Canis lupus PRDX1 – Peroxiredoxin-1

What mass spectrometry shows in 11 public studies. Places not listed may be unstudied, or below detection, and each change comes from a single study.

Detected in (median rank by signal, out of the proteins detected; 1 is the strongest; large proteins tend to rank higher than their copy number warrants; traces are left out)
  MDCK cells (Canis lupus familiaris with Influenza A virus): no. 5 of 1300 (1 study)
  SI-6 cells (Canis lupus familiaris with Influenza A virus): no. 6 of 1300 (1 study)
  endothelial colony-forming cells: no. 73 of 7200 (1 study)
  mammary tumor: no. 85 of 2000 (1 study)
  mammary gland stroma: no. 45 of 160 (1 study)
  cerebrospinal fluid: no. 370 of 1000 (1 study)

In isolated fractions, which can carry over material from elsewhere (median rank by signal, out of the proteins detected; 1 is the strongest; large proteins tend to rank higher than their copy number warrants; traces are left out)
  jejunum, mucus: no. 60 of 3500 (1 study)
  duodenum, mucus: no. 61 of 3300 (1 study)
  cecum, mucus: no. 68 of 2700 (1 study)
  proximal colon, mucus: no. 83 of 3200 (1 study)
  ileum, mucus: no. 87 of 3100 (1 study)
  distal colon, mucus: no. 94 of 3600 (1 study)
  MDCK cells, extracellular vesicles: no. 54 of 680 (2 studies, 34 to 73)
  adipose-derived mesenchymal stem cells, culture medium: no. 59 of 580 (2 studies, 37 to 81)
  dog uterine stromal cells, extracellular vesicles: no. 120 of 2200 (1 study)
  cerebrospinal fluid, extracellular vesicles: no. 130 of 1300 (1 study)
  cerebrospinal fluid, SEC fraction 4: no. 320 of 1100 (1 study)

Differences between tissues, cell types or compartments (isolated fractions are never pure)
  SEC fraction 3 (EV-enriched) vs intact CSF, in pooled cerebrospinal fluid from dogs: 8× higher (n=3)
  SEC fraction 3 vs SEC fraction 4, in pooled cerebrospinal fluid from dogs: 4.9× higher (n=3)
  SEC fraction 3 vs SEC fraction 5, in pooled cerebrospinal fluid from dogs: 93× higher (n=3)